# Leucine aminopeptidase 1 (LOC107893437), Gossypium hirsutum [A0A1U8I6Q5]

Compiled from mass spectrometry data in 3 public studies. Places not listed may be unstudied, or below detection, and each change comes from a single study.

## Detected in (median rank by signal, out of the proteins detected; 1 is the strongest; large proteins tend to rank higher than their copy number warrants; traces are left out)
anther	no. 560 of 3100 (1 study)
pollen	no. 410 of 810 (1 study)
pollen, binucleate microspore stage	no. 1800 of 4500 (1 study)
pollen, uninucleate microspore stage	no. 2100 of 4400 (1 study)
pollen, tetrad stage	no. 2700 of 4400 (1 study)
mature pollen	no. 3000 of 4400 (1 study)

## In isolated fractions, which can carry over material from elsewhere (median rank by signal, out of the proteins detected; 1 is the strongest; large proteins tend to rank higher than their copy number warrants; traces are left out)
seed, protein isolate	no. 35 of 120 (1 study)